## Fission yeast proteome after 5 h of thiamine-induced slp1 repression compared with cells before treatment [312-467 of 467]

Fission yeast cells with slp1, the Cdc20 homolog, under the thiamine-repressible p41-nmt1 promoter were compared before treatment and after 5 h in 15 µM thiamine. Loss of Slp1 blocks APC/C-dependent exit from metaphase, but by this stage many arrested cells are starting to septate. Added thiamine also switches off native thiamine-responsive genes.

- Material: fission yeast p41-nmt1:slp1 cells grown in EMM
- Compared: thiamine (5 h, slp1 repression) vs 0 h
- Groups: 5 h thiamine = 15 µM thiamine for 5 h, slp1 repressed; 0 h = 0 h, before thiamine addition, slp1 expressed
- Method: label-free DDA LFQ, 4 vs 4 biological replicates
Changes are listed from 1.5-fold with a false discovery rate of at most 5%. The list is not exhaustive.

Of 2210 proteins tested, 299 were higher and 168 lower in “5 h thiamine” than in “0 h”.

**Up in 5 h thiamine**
symbol	protein name	fold	replicates agreeing
tor2	Serine/threonine-protein kinase tor2	1.8x	4/4
SPAC12G12.07c	Uncharacterized protein C12G12.07c	1.8x	4/4
vps1	Vacuolar protein sorting-associated protein 1	1.7x	4/4
tyw1	S-adenosyl-L-methionine-dependent tRNA 4-demethylwyosine synthase	1.7x	4/4
trs31	Transport protein particle subunit trs31	1.7x	4/4
SPBC17D11.08	Uncharacterized WD repeat-containing protein C17D11.08	1.7x	4/4
ntp1	Cytosolic neutral trehalase	1.7x	4/4
kin1	Protein kinase kin1	1.7x	4/4
gst3	Glutathione S-transferase 3	1.7x	4/4
ubp2	Probable ubiquitin carboxyl-terminal hydrolase 2	1.7x	4/4
rpn2	26S proteasome regulatory subunit rpn2	1.7x	4/4
ero12	ERO1-like protein 2	1.7x	4/4
sec17	Probable vesicular-fusion protein sec17 homolog	1.7x	4/4
pob1	Protein pob1	1.7x	4/4
SPAC167.05	Uncharacterized protein C167.05	1.7x	4/4
SPCC1620.12c	Putative GTPase-activating protein C1620.12c	1.7x	4/4
cdc123	Translation initiation factor eIF2 assembly protein	1.7x	4/4
prp5	Pre-mRNA-splicing factor prp5	1.7x	4/4
SPAC3F10.08c	Uncharacterized protein C3F10.08c	1.7x	4/4
SPCC965.06	Putative voltage-gated potassium channel subunit beta	1.7x	4/4
rpt1	26S proteasome regulatory subunit 7 homolog	1.7x	4/4
alg2	Alpha-1,3/1,6-mannosyltransferase alg2	1.7x	4/4
SPAC24C9.06c	Aconitate hydratase, mitochondrial	1.7x	4/4
app1	Protein app1	1.7x	4/4
rna1	Ran GTPase-activating protein 1	1.7x	4/4
ase1	Anaphase spindle elongation protein 1	1.7x	4/4
nit2	Probable hydrolase nit2	1.7x	4/4
SPBC19F8.05	Small ribosomal subunit protein mS26	1.7x	4/4
SPAC6F12.06	Rho GDP-dissociation inhibitor	1.7x	4/4
MDH1	Malate dehydrogenase, mitochondrial	1.7x	4/4
spn2	Septin homolog spn2	1.7x	4/4
SPAC8C9.04	Meiotically up-regulated protein C8C9.04	1.7x	4/4
mug87	Meiotically up-regulated gene 87 protein	1.7x	4/4
vps4	Suppressor protein of bem1/bed5 double mutants	1.7x	4/4
SPBC119.15	GPN-loop GTPase 1	1.7x	4/4
ain1	Alpha-actinin-like protein 1	1.7x	4/4
taf12	SAGA complex/transcription factor TFIID complex subunit Taf12	1.7x	4/4
csn1	COP9 signalosome complex subunit 1	1.7x	4/4
ape4	Aspartyl aminopeptidase 1	1.7x	4/4
xpo1	Exportin-1	1.7x	4/4
cdc48	Cell division cycle protein 48	1.7x	4/4
sim3	NASP-related protein sim3	1.7x	4/4
ypt2	GTP-binding protein ypt2	1.7x	4/4
scs22	Vesicle-associated membrane protein-associated protein scs22	1.7x	4/4
rpn3	Probable 26S proteasome regulatory subunit rpn3	1.7x	4/4
SPAC644.09	Pyridoxal phosphate homeostasis protein	1.7x	4/4
SPCC737.06c	Putative glutamate--cysteine ligase regulatory subunit	1.7x	4/4
mug191	Meiotically up-regulated gene 191 protein	1.7x	4/4
clc1	Clathrin light chain	1.7x	4/4
cta1	Catalase	1.7x	4/4
erg28	Ergosterol biosynthetic protein 28	1.7x	4/4
atp11	Protein atp11, mitochondrial	1.7x	4/4
SPBC36B7.08c	Putative nucleosome assembly protein C36B7.08c	1.7x	4/4
chc1	Probable clathrin heavy chain	1.7x	4/4
hhp2	Casein kinase I homolog hhp2	1.6x	4/4
SPAC23A1.17	SH3 domain-containing protein C23A1.17	1.6x	4/4
SPBC23E6.01c	Uncharacterized RNA-binding protein C23E6.01c	1.6x	4/4
dap1	Cytochrome P450 regulator dap1	1.6x	4/4
apm3	AP-3 complex subunit mu	1.6x	4/4
ubr11	E3 ubiquitin-protein ligase ubr11	1.6x	4/4
trm82	tRNA (guanine-N(7)-)-methyltransferase non-catalytic subunit trm82	1.6x	4/4
ape1	Aminopeptidase 1	1.6x	4/4
spj1	DnaJ-related protein spj1	1.6x	4/4
pan6	Pantoate--beta-alanine ligase	1.6x	4/4
SPCC736.07c	Uncharacterized protein C736.07c	1.6x	4/4
SPBC13E7.07	Uncharacterized protein C13E7.07	1.6x	4/4
tfg1	Transcription initiation factor IIF subunit alpha	1.6x	4/4
bud22	Protein bud22	1.6x	4/4
mef1	Elongation factor G, mitochondrial	1.6x	4/4
SPCC1450.15	PIGF/3-ketodihydrosphingosine reductase fusion protein	1.6x	4/4
ste13	Putative ATP-dependent RNA helicase ste13	1.6x	4/4
idh1	Isocitrate dehydrogenase [NAD] subunit 1, mitochondrial	1.6x	4/4
nhp6	Non-histone chromosomal protein 6	1.6x	4/4
pmm1	Phosphomannomutase	1.6x	4/4
saf5	Splicing factor saf5	1.6x	4/4
rad25	Checkpoint signal transducer rad25	1.6x	4/4
vps35	Vacuolar protein sorting-associated protein 35	1.6x	4/4
cap1	Adenylyl cyclase-associated protein	1.6x	4/4
SPBC16H5.12c	Uncharacterized protein C16H5.12c	1.6x	4/4
mts2	26S proteasome regulatory subunit 4 homolog	1.6x	4/4
rho1	GTP-binding protein rho1	1.6x	4/4
SPAC589.09	CRAL-TRIO domain-containing protein C589.09, mitochondrial	1.6x	4/4
dis2	Serine/threonine-protein phosphatase PP1-1	1.6x	4/4
erv25	Endoplasmic reticulum vesicle protein 25	1.6x	4/4
erg9	Squalene synthase	1.6x	4/4
sar1	Small COPII coat GTPase sar1	1.6x	4/4
gto2	Glutathione S-transferase omega-like 2	1.6x	4/4
mss116	ATP-dependent RNA helicase mss116, mitochondrial	1.6x	4/4
SPAC15A10.07	Uncharacterized protein C15A10.07	1.6x	4/4
svp26	Protein svp26	1.6x	4/4
tlg1	t-SNARE affecting a late Golgi compartment protein 1	1.6x	4/4
rpn9	Probable 26S proteasome regulatory subunit rpn9	1.6x	4/4
SPBC646.07c	Putative enoyl reductase C646.07c	1.6x	4/4
sly1	Protein sly1	1.6x	4/4
rqc1	Ribosome quality control complex subunit 1	1.6x	4/4
lsm2	LSM complex subunit lsm2	1.6x	4/4
ypt3	GTP-binding protein ypt3	1.6x	4/4
cif1	Calnexin-independence factor 1	1.6x	3/3
SPAC9E9.04	Uncharacterized protein C9E9.04	1.6x	4/4
SPAC31A2.04c	Probable proteasome subunit beta type-4	1.6x	4/4
mug31	Meiotically up-regulated gene 31 protein	1.6x	4/4
dph2	2-(3-amino-3-carboxypropyl)histidine synthase subunit 2	1.5x	4/4
skp1	Suppressor of kinetochore protein 1	1.5x	4/4
aif1	Apoptosis-inducing factor 1	1.5x	4/4
mot1	TATA-binding protein-associated factor mot1	1.5x	4/4
slt1	Protein slt1	1.5x	4/4
tpx1	Peroxiredoxin tpx1	1.5x	4/4
SPBC19F5.03	Uncharacterized protein C19F5.03	1.5x	4/4
SPBC3E7.11c	Uncharacterized J domain-containing protein C3E7.11c	1.5x	4/4
isu1	Iron sulfur cluster assembly protein 1, mitochondrial	1.5x	4/4
SPCC1393.09c	RWD domain-containing protein C1393.09c	1.5x	4/4
erg7	Lanosterol synthase erg7	1.5x	4/4
sey1	Protein sey1	1.5x	4/4
SPBC4.03c	Uncharacterized protein C4.03c	1.5x	4/4
cao1	Copper amine oxidase 1	1.5x	4/4
prp24	U4/U6 snRNA-associated-splicing factor prp24	1.5x	4/4
ctu2	Cytoplasmic tRNA 2-thiolation protein 2	1.5x	4/4
seh1	Nucleoporin seh1	1.5x	4/4
ucp6	UBA domain-containing protein 6	1.5x	4/4
sec31	Protein transport protein sec31	1.5x	4/4
hsf1	Heat shock factor protein	1.5x	4/4
ptc1	Protein phosphatase 2C homolog 1	1.5x	4/4
dga1	Diacylglycerol O-acyltransferase 1	1.5x	4/4
mud1	UBA domain-containing protein Mud1	1.5x	4/4
SPBC28F2.11	HMG box-containing protein C28F2.11	1.5x	4/4
SPBC947.15c	Probable NADH-ubiquinone oxidoreductase C947.15c, mitochondrial	1.5x	4/4
ags1	Cell wall alpha-1,3-glucan synthase ags1	1.5x	4/4
wsp1	Actin-binding protein wsp1	1.5x	4/4
erg27	3-keto-steroid reductase erg27	1.5x	4/4
pfs2	Polyadenylation factor subunit 2	1.5x	4/4
SPBC1604.12	Uncharacterized protein C1604.12	1.5x	4/4
sdh4	Succinate dehydrogenase [ubiquinone] cytochrome b small subunit, mitochondrial	1.5x	4/4
SPBC29A3.06	Probable U3 small nucleolar RNA-associated protein 18	1.5x	4/4
ivn1	Phospholipid-transporting ATPase accessory subunit ivn1	1.5x	4/4
pcl1	Fe(2+)/Mn(2+) transporter pcl1	1.5x	2/2
his2	Histidinol dehydrogenase	1.5x	4/4

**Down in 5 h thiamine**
symbol	protein name	fold	replicates agreeing
spp42	Pre-mRNA-splicing factor spp42	1.5x	4/4
tcd1	tRNA threonylcarbamoyladenosine dehydratase	1.5x	4/4
hem3	Porphobilinogen deaminase	1.5x	4/4
mog1	Nuclear import protein mog1	1.5x	4/4
nup82	Nucleoporin nup82	1.5x	4/4
SPBC725.01	Aspartate aminotransferase, mitochondrial	1.5x	4/4
SPCC1672.11c	Probable cation-transporting ATPase C1672.11c	1.5x	4/4
SPBC3B8.09	Uncharacterized protein C3B8.09	1.5x	4/4
alt1	Putative alanine aminotransferase	1.5x	4/4
mpr1	Multistep phosphorelay regulator 1	1.5x	4/4
ccc2	Copper-transporting ATPase ccc2	1.5x	4/4
SPCC794.11c	ENTH domain-containing protein C794.11c	1.5x	4/4
spo14	Membrane glycoprotein spo14	1.5x	4/4
SPAC1296.01c	Phosphoacetylglucosamine mutase 2	1.5x	4/4
kap123	Probable importin subunit beta-4	1.5x	4/4
rps21	Small ribosomal subunit protein eS21	1.5x	4/4
met9	Methylenetetrahydrofolate reductase 1	1.5x	4/4
thr1	Homoserine kinase	1.5x	4/4
SPBC1539.06	Putative acyl-CoA-binding protein	1.5x	4/4
mpc2	Probable mitochondrial pyruvate carrier 2	1.5x	4/4